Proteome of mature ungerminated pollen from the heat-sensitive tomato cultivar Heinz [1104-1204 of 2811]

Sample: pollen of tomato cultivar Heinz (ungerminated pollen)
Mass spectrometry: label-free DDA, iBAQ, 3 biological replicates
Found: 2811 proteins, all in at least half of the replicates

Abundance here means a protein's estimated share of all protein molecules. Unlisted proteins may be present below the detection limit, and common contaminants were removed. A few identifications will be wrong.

| gene or accession | protein id | name | organism | share (ppm) | seen in |
| --- | --- | --- | --- | --- | --- |
| CQW23_23054 | A0A2G2W2M9 | Solyc04g080670.3.1 Inositol-pentakisphosphate 2-kinase (AHRD V3.3 *** A0A2G2W2M9_CAPBA) | Capsicum baccatum | 58 | 3/3 |
| T459_30319 | A0A2G2Y846 | Solyc04g056630.3.1 CBS domain-containing protein CBSX6 (AHRD V3.3 *** A0A2G2Y846_CAPAN) | Capsicum annuum | 58 | 2/3 |
| At1g69510 | Q9C787 | Solyc05g007800.4.1 cAMP-regulated phosphoprotein 19-related protein (AHRD V3.3 *-* Q9C787_ARATH) | Arabidopsis thaliana | 58 | 3/3 |
| DM860_005204 | A0A328DMM8 | Solyc05g007260.3.1 Ribulose-phosphate 3-epimerase (AHRD V3.3 *** A0A328DMM8_9ASTE) | Cuscuta australis | 57 | 2/3 |
| At1g09740 | Q84TF6 | Solyc04g076200.3.1 Adenine nucleotide alpha hydrolases-like superfamily protein (AHRD V3.3 *** Q84TF6_ARATH) | Arabidopsis thaliana | 57 | 2/3 |
| Solyc01g100520.3.1Clpprotease2proteolyti | Solyc01g100520.3.1Clpprotease2proteolyti | Solyc01g100520.3.1 Clp protease 2 proteolytic subunit |  | 57 | 3/3 |
| T459_15658 | A0A2G2Z6I0 | Solyc01g079610.3.1 DnaJ protein ERDJ3B (AHRD V3.3 *** A0A2G2Z6I0_CAPAN) | Capsicum annuum | 57 | 3/3 |
| P23-1 | F4JHJ0 | Solyc09g075010.3.1 HSP20-like chaperones superfamily protein (AHRD V3.3 *-* F4JHJ0_ARATH) | Arabidopsis thaliana | 57 | 2/3 |
| At2g17320 | A0A178VSI6 | Solyc10g074590.2.1 Pantothenate kinase (AHRD V3.3 *** A0A178VSI6_ARATH) | Arabidopsis thaliana | 57 | 2/3 |
| Solyc08g062800.3.1RNAhelicaseDEAD26 | Solyc08g062800.3.1RNAhelicaseDEAD26 | Solyc08g062800.3.1 RNA helicase DEAD26 |  | 57 | 2/3 |
| CQW23_14058 | A0A2G2WIC5 | Solyc06g050980.3.1 Ferritin (AHRD V3.3 *** A0A2G2WIC5_CAPBA) | Capsicum baccatum | 57 | 2/3 |
| A0A2G3CTQ8 | A0A2G3CTQ8 | Solyc09g074820.4.1 Potassium transporter (AHRD V3.3 *** A0A2G3CTQ8_CAPCH) |  | 56 | 2/3 |
| Solyc04g011590.3.1Lysinehistidinetranspo | Solyc04g011590.3.1Lysinehistidinetranspo | Solyc04g011590.3.1 Lysine histidine transporter.1 |  | 56 | 3/3 |
| Solyc01g094780.5.1LDLreceptorwinglesssig | Solyc01g094780.5.1LDLreceptorwinglesssig |  |  | 56 | 2/3 |
| CTI12_AA425900 | A0A2U1LYZ7 | Solyc08g007320.3.1 Tryptophan RNA-binding attenuator protein-like protein (AHRD V3.3 *** A0A2U1LYZ7_ARTAN) | Artemisia annua | 56 | 2/3 |
| At3g60150 | Q682I4 | Solyc01g088350.5.1 NADH dehydrogenase ubiquinone 1 alpha subcomplex assembly factor-like protein (DUF498/DUF598) (AHRD V3.11 *** tr | Arabidopsis thaliana | 56 | 3/3 |
| LOC102601054 | M1ADA6 | Solyc12g010840.2.1 Ketol-acid reductoisomerase (AHRD V3.3 *** M1ADA6_SOLTU) | Solanum lycopersicum | 56 | 3/3 |
| A0A2G2VYB5 | A0A2G2VYB5 | Solyc09g010950.3.1 ATP-dependent zinc metalloprotease FTSH 3, mitochondrial (AHRD V3.3 *** A0A2G2VYB5_CAPBA) | Capsicum baccatum | 56 | 3/3 |
| LOC109002294 | A0A2I4FV41 | Solyc01g104040.4.1 UDP-glucose:glycoprotein glucosyltransferase (AHRD V3.3 *** A0A2I4FV41_9ROSI) | Juglans regia | 56 | 3/3 |
| C6KI57 | C6KI57 | Solyc10g074980.2.1 Vacuolar sorting receptor protein (AHRD V3.3 *** C6KI57_LILLO) | Lilium longiflorum | 56 | 3/3 |
| BVC80_1835g454 | A0A200R5P3 | Solyc10g079270.3.1 Alpha carbonic anhydrase (AHRD V3.3 *** A0A200R5P3_9MAGN) | Macleaya cordata | 56 | 2/3 |
| Solyc11g072690.2.1LES2949023-desoxy-D-ma | Solyc11g072690.2.1LES2949023-desoxy-D-ma | Solyc11g072690.2.1 LES294902 3-desoxy-D-manno octulosonic acid-8-phosphate synthase |  | 56 | 2/3 |
| LOC108990178 | A0A2I4EJN6 | Solyc08g016420.3.1 prefoldin subunit 6-like (AHRD V3.3 *** A0A2I4EJN6_9ROSI) | Juglans regia | 56 | 2/3 |
| A0A2G3CDP2 | A0A2G3CDP2 | Solyc04g015150.4.1 Phosphoglycolate phosphatase (AHRD V3.3 *** A0A2G3CDP2_CAPCH) |  | 55 | 2/3 |
| A0A2G3D1G2 | A0A2G3D1G2 | Solyc03g120990.3.1 Malic enzyme (AHRD V3.3 *** A0A2G3D1G2_CAPCH) |  | 55 | 2/3 |
| Os04g0349500 | Q0JDZ7 | Solyc06g007570.3.1 40S ribosomal protein S8 (AHRD V3.3 *** Q0JDZ7_ORYSJ) | Oryza sativa | 55 | 3/3 |
| T459_25657 | A0A1U8HIB5 | Solyc10g086510.2.1 Mitochondrial import inner membrane translocase subunit Tim9 (AHRD V3.3 *** A0A1U8HIB5_CAPAN) | Capsicum annuum | 55 | 2/3 |
| Solyc09g090580.3.1translationinitiationf | Solyc09g090580.3.1translationinitiationf | Solyc09g090580.3.1 translation initiation factor iso4E |  | 55 | 3/3 |
| Solyc11g072430.3.1RNAligase(AHRDV3.3***A | Solyc11g072430.3.1RNAligase(AHRDV3.3***A | Solyc11g072430.3.1 RNAligase (AHRD V3.3 *** AT1G07910.2) |  | 55 | 3/3 |
| Solyc02g084920.3.1fruit-specificproteinT | Solyc02g084920.3.1fruit-specificproteinT | Solyc02g084920.3.1 fruit-specific protein TOM2A11 |  | 55 | 2/3 |
| LOC107787039 | Q941H9 | Solyc10g081180.2.1 RNA-binding protein (AHRD V3.3 *-* Q941H9_TOBAC) | Nicotiana tabacum | 55 | 3/3 |
| Solyc11g012410.2.1myo-inositolmonophosph | Solyc11g012410.2.1myo-inositolmonophosph | Solyc11g012410.2.1 myo-inositol monophosphatase 3 |  | 55 | 3/3 |
| MJB21.15 | A0A1P8BCG1 | Solyc04g080440.4.1 Maf-like protein (AHRD V3.3 *** A0A1P8BCG1_ARATH) | Arabidopsis thaliana | 55 | 3/3 |
| Solyc03g111720.3.1Peptidemethioninesulfo | Solyc03g111720.3.1Peptidemethioninesulfo | Solyc03g111720.3.1 Peptide methionine sulfoxide reductase (AHRD V3.3 *** MSRA_SOLLC) |  | 55 | 3/3 |
| Solyc02g024050.3.1Ferredoxin--NADPreduct | Solyc02g024050.3.1Ferredoxin--NADPreduct | Solyc02g024050.3.1 Ferredoxin--NADP reductase, chloroplastic (AHRD V3.3 *** K4B553_SOLLC) |  | 55 | 3/3 |
| A0A2G3BEV2 | A0A2G3BEV2 | Solyc10g054280.2.1 (DL)-glycerol-3-phosphatase 2 (AHRD V3.3 *** A0A2G3BEV2_CAPCH),Pfam:PF13419 |  | 55 | 3/3 |
| Solyc01g067080.3.1dyneinbetachain%2Ccili | Solyc01g067080.3.1dyneinbetachain%2Ccili | Solyc01g067080.3.1 dynein beta chain%2C ciliary protein (AHRD V3.3 *** AT3G21400.1) |  | 54 | 3/3 |
| Solyc01g103010.4.1Cullin-associatedNEDD8 | Solyc01g103010.4.1Cullin-associatedNEDD8 | Solyc01g103010.4.1 Cullin-associated NEDD8-dissociated protein.1 |  | 53 | 3/3 |
| CTI12_AA296360 | A0A2U1N7V3 | Solyc10g054780.2.1 Alpha/Beta hydrolase fold protein (AHRD V3.3 *** A0A2U1N7V3_ARTAN) | Artemisia annua | 53 | 2/3 |
| A0A2G3D6M1 | A0A2G3D6M1 | Solyc02g082250.4.1 Thioredoxin reductase (AHRD V3.3 *** A0A2G3D6M1_CAPCH) |  | 53 | 2/3 |
| Solyc04g011440.4.1ethylene-responsivehea | Solyc04g011440.4.1ethylene-responsivehea | Solyc04g011440.4.1 ethylene-responsive heat shock protein cognate 70 |  | 53 | 2/3 |
| Solyc05g051390.3.1Kinase-interactingprot | Solyc05g051390.3.1Kinase-interactingprot | Solyc05g051390.3.1 Kinase-interacting protein.1 |  | 53 | 3/3 |
| Solyc07g043310.3.1Gammaaminobutyratetran | Solyc07g043310.3.1Gammaaminobutyratetran | Solyc07g043310.3.1 Gamma aminobutyrate transaminase isoform 1 |  | 53 | 2/3 |
| T459_03385 | A0A1U8EGF1 | Solyc01g007150.3.1 Coatomer subunit beta (AHRD V3.3 *** A0A1U8EGF1_CAPAN) | Capsicum annuum | 53 | 2/3 |
| T459_10669 | A0A2G3A2W4 | Solyc03g118170.3.1 Glycine--tRNA ligase (AHRD V3.3 *** A0A2G3A2W4_CAPAN) | Capsicum annuum | 52 | 2/3 |
| L195_g016793 | A0A2K3MS27 | Solyc06g054250.4.1 5-nucleotidase surE-like protein (AHRD V3.3 *** A0A2K3MS27_TRIPR) | Trifolium pratense | 52 | 3/3 |
| BVC80_9101g276 | A0A200QH54 | Solyc11g040130.2.1 SNARE associated Golgi protein (AHRD V3.3 *** A0A200QH54_9MAGN) | Macleaya cordata | 52 | 2/3 |
| Solyc12g010520.3.1Eukaryoticpeptidechain | Solyc12g010520.3.1Eukaryoticpeptidechain | Solyc12g010520.3.1 Eukaryotic peptide chain release factor subunit.1 |  | 52 | 2/3 |
| A0A2G3CBM0 | A0A2G3CBM0 | Solyc06g076150.3.1 Eukaryotic translation initiation factor 3 subunit C (AHRD V3.3 *** A0A2G3CBM0_CAPCH) |  | 52 | 3/3 |
| C0L093 | C0L093 | Solyc03g044330.1.1 Acetolactate synthase (AHRD V3.3 *** C0L093_TOBAC) | Nicotiana tabacum | 52 | 3/3 |
| A0A2G3BV20 | A0A2G3BV20 | Solyc01g106450.3.1 L-galactose dehydrogenase (AHRD V3.3 *** A0A2G3BV20_CAPCH) |  | 52 | 3/3 |
| Solyc07g062530.3.1phosphoenolpyruvatecar | Solyc07g062530.3.1phosphoenolpyruvatecar | Solyc07g062530.3.1 phosphoenolpyruvate carboxylase 2 |  | 52 | 3/3 |
| T459_24086 | A0A1U8ECQ1 | Solyc12g006540.2.1 Signal peptidase I (AHRD V3.3 *** A0A1U8ECQ1_CAPAN) | Capsicum annuum | 52 | 2/3 |
| Solyc12g007060.1.1serine-richprotein-lik | Solyc12g007060.1.1serine-richprotein-lik | Solyc12g007060.1.1 serine-rich protein-like protein (AHRD V3.3 --* AT5G55980.1) |  | 52 | 2/3 |
| T459_05108 | A0A1U8FSU6 | Solyc02g090810.4.1 Calcium-binding protein CML19 (AHRD V3.3 *** A0A1U8FSU6_CAPAN) | Capsicum annuum | 52 | 2/3 |
| I6YVX5 | I6YVX5 | Solyc02g063547.1.1 Squalene epoxidase (AHRD V3.3 *** I6YVX5_9ASPA) | Chlorophytum borivilianum | 52 | 2/3 |
| A0A2I4GBM4 | A0A2I4GBM4 | Solyc12g019490.2.1 acyl-coenzyme A thioesterase 9, mitochondrial-like isoform X2 (AHRD V3.3 *** A0A2I4GBM4_9ROSI) | Juglans regia | 51 | 3/3 |
| CQW23_22236 | A0A2G2W0D5 | Solyc09g074970.3.1 Thiamine pyrophosphokinase (AHRD V3.3 *** A0A2G2W0D5_CAPBA) | Capsicum baccatum | 51 | 3/3 |
| Solyc06g072380.3.13 | Solyc06g072380.3.13 | Solyc06g072380.3.1 3,4-dihydroxy-2-butanone kinase |  | 51 | 2/3 |
| At4g35500 | O81783 | Solyc02g038813.1.1 Protein kinase - like protein (AHRD V3.3 *** O81783_ARATH) | Arabidopsis thaliana | 51 | 2/3 |
| A0A2G3BIH9 | A0A2G3BIH9 | Solyc09g009780.4.1 Glucosamine 6-phosphate N-acetyltransferase (AHRD V3.3 *** A0A2G3BIH9_CAPCH) |  | 51 | 2/3 |
| LOC108980351 | A0A2I4DI11 | Solyc04g081740.3.1 prostaglandin E synthase 2-like (AHRD V3.3 *** A0A2I4DI11_9ROSI) | Juglans regia | 51 | 2/3 |
| Solyc04g077420.4.1transmembraneprotein(A | Solyc04g077420.4.1transmembraneprotein(A | Solyc04g077420.4.1 transmembrane protein (AHRD V3.3 *** AT3G49720.3) |  | 51 | 2/3 |
| T459_23302 | A0A1U8E1K2 | Solyc09g018730.4.1 Ubiquitin carboxyl-terminal hydrolase (AHRD V3.3 *** A0A1U8E1K2_CAPAN) | Capsicum annuum | 51 | 3/3 |
| Solyc07g053260.3.1tft9 | Solyc07g053260.3.1tft9 | Solyc07g053260.3.1 tft9 |  | 50 | 2/3 |
| GA_TR14551_c0_g1_i1_g.45122 | A0A1J3D6Y6 | Solyc04g054470.4.1 MICOS complex subunit MIC60 (AHRD V3.11 *** tr | Noccaea caerulescens | 50 | 3/3 |
| Solyc11g043130.2.1Phosphatidylinositol4- | Solyc11g043130.2.1Phosphatidylinositol4- | Solyc11g043130.2.1 Phosphatidylinositol 4-kinase alpha.1 |  | 50 | 3/3 |
| Solyc11g070020.3.1rhomboidfamilyprotein( | Solyc11g070020.3.1rhomboidfamilyprotein( | Solyc11g070020.3.1 rhomboid family protein (AHRD V3.3 *** AT5G11810.1) |  | 50 | 3/3 |
| T459_22192 | A0A1U8E514 | Solyc01g097450.3.1 PITH domain-containing protein (AHRD V3.3 *** A0A1U8E514_CAPAN) | Capsicum annuum | 50 | 2/3 |
| CQW23_07016 | A0A2G2X4X6 | Solyc03g063880.3.1 1-acyl-sn-glycerol-3-phosphate acyltransferase 2 (AHRD V3.3 *** A0A2G2X4X6_CAPBA) | Capsicum baccatum | 50 | 2/3 |
| LOC109012563 | A0A2I4H0Z7 | Solyc07g051850.3.1 aspartic proteinase-like (AHRD V3.3 *** A0A2I4H0Z7_9ROSI) | Juglans regia | 50 | 3/3 |
| Solyc03g097010.3.1NADHdehydrogenase[ubiq | Solyc03g097010.3.1NADHdehydrogenase[ubiq | Solyc03g097010.3.1 NADH dehydrogenase [ubiquinone] iron-sulfur protein 6, mitochondrial (AHRD V3.3 *** A0A2G3CXC6_CAPCH) |  | 50 | 2/3 |
| CQW23_05504 | A0A2G2XHQ5 | Solyc02g089440.3.1 Hexosyltransferase (AHRD V3.3 *** A0A2G2XHQ5_CAPBA) | Capsicum baccatum | 49 | 2/3 |
| BVC80_9009g5 | A0A200QM07 | Solyc02g080470.3.1 Heat shock protein 70 family (AHRD V3.3 *** A0A200QM07_9MAGN) | Macleaya cordata | 49 | 3/3 |
| CEY00_Acc06377 | A0A2R6RFK8 | Solyc01g011040.3.1 Leucine-rich repeat receptor-like protein kinase (AHRD V3.3 *** A0A2R6RFK8_ACTCH) | Actinidia chinensis | 49 | 2/3 |
| T459_00035 | A0A1U8G8Y5 | Solyc08g083110.4.1 Methionine gamma-lyase (AHRD V3.3 *** A0A1U8G8Y5_CAPAN) | Capsicum annuum | 49 | 3/3 |
| Solyc04g049350.4.1chorismatesynthase.1 | Solyc04g049350.4.1chorismatesynthase.1 | Solyc04g049350.4.1 chorismate synthase.1 |  | 49 | 3/3 |
| T459_18844 | A0A1U8HGZ8 | Solyc07g009160.3.1 ER membrane protein complex subunit 8/9-like protein (AHRD V3.3 *** A0A1U8HGZ8_CAPAN) | Capsicum annuum | 49 | 2/3 |
| BVC80_883g7 | A0A200RD62 | Solyc10g078830.2.1 Phosducin (AHRD V3.3 *** A0A200RD62_9MAGN) | Macleaya cordata | 49 | 2/3 |
| T459_29488 | A0A1U8EWJ1 | Solyc11g008610.3.1 CMP-sialic acid transporter 2 (AHRD V3.3 *** A0A1U8EWJ1_CAPAN) | Capsicum annuum | 49 | 3/3 |
| Solyc11g010200.3.114-3-3familyproteinAF0 | Solyc11g010200.3.114-3-3familyproteinAF0 | Solyc11g010200.3.1 14-3-3 family protein AF079104 |  | 49 | 3/3 |
| A0A2G3BDT2 | A0A2G3BDT2 | Solyc11g062270.2.1 Signal recognition particle subunit SRP72 (AHRD V3.3 *** A0A2G3BDT2_CAPCH) |  | 49 | 3/3 |
| CTI12_AA216910 | A0A2U1NXC0 | Solyc10g007760.5.1 Ribose-phosphate pyrophosphokinase (AHRD V3.11 *** tr | Artemisia annua | 48 | 2/3 |
| Solyc02g081730.3.13beta-hydroxysteroid-d | Solyc02g081730.3.13beta-hydroxysteroid-d | Solyc02g081730.3.1 3beta-hydroxysteroid-dehydrogenase/decarboxylase isoform.1 |  | 48 | 2/3 |
| BVC80_1665g61 | A0A200RBL6 | Solyc06g067960.3.1 Glutaredoxin (AHRD V3.3 *** A0A200RBL6_9MAGN) | Macleaya cordata | 48 | 2/3 |
| PGM | Q8LGT8 | Solyc04g076830.4.1 Phosphoglycerate mutase-like protein (AHRD V3.3 *** Q8LGT8_SOYBN) | Glycine max | 48 | 3/3 |
| Solyc08g078000.3.1Vesicle-associatedprot | Solyc08g078000.3.1Vesicle-associatedprot | Solyc08g078000.3.1 Vesicle-associated protein 2.1 |  | 48 | 3/3 |
| BVC80_1519g36 | A0A200PTK8 | Solyc09g005390.3.1 Thioesterase superfamily (AHRD V3.3 *** A0A200PTK8_9MAGN) | Macleaya cordata | 48 | 2/3 |
| T459_29795 | A0A2G2Y6K9 | Solyc11g006660.4.1 Eukaryotic peptide chain release factor subunit 1 (AHRD V3.11 *** tr | Capsicum annuum | 48 | 3/3 |
| T459_02356 | A0A1U8HGG1 | Solyc01g066690.3.1 Eukaryotic translation initiation factor 2 subunit 3 (AHRD V3.3 *** A0A1U8HGG1_CAPAN) | Capsicum annuum | 48 | 2/3 |
| BVC80_9053g63 | A0A200RAC1 | Solyc02g083800.4.1 Cold-shock protein (AHRD V3.3 *-* A0A200RAC1_9MAGN) | Macleaya cordata | 48 | 3/3 |
| LOC109021652 | A0A2I4HUQ2 | Solyc02g093370.3.1 altered inheritance of mitochondria protein 32-like (AHRD V3.11 *** tr | Juglans regia | 48 | 3/3 |
| A0A2K3MPU1 | A0A2K3MPU1 | Solyc03g121860.1.1 Mitochondrial import inner membrane translocase subunit TIM23-like protein (AHRD V3.3 *** A0A2K3MPU1_TRIPR),Pfam:PF02466 | Trifolium pratense | 48 | 2/3 |
| CTI12_AA481700 | A0A2U1LKC9 | Solyc03g115840.4.1 DNAJ heat shock N-terminal domain-containing protein (AHRD V3.11 *** tr | Artemisia annua | 47 | 3/3 |
| T459_08204 | A0A2G2ZVU5 | Solyc03g121810.2.1 Phospholipid-transporting ATPase (AHRD V3.3 *** A0A2G2ZVU5_CAPAN) | Capsicum annuum | 47 | 2/3 |
| A0A2G3B902 | A0A2G3B902 | Solyc05g013720.3.1 Alpha-galactosidase (AHRD V3.3 *** A0A2G3B902_CAPCH) |  | 47 | 2/3 |
| L195_g018498 | A0A2K3MWX9 | Solyc02g014560.3.1 Calcium uptake protein mitochondrial-like (AHRD V3.3 *** A0A2K3MWX9_TRIPR) | Trifolium pratense | 47 | 3/3 |
| CQW23_23005 | A0A2G2W2H2 | Solyc09g092680.4.1 Protein transport protein SEC23 (AHRD V3.3 *** A0A2G2W2H2_CAPBA) | Capsicum baccatum | 47 | 3/3 |
| A0A2U1MKD2 | A0A2U1MKD2 | Solyc08g065900.4.1 Vacuolar protein sorting-associated protein 32 (AHRD V3.3 *** A0A2U1MKD2_ARTAN) | Artemisia annua | 47 | 3/3 |
| T459_09466 | A0A1U8FY27 | Solyc03g112070.4.1 D-3-phosphoglycerate dehydrogenase (AHRD V3.3 *** A0A1U8FY27_CAPAN) | Capsicum annuum | 47 | 2/3 |
| T459_31356 | A0A2G2YBK1 | Solyc12g099660.2.1 Glucosidase 2 subunit beta (AHRD V3.3 *-* A0A2G2YBK1_CAPAN) | Capsicum annuum | 46 | 3/3 |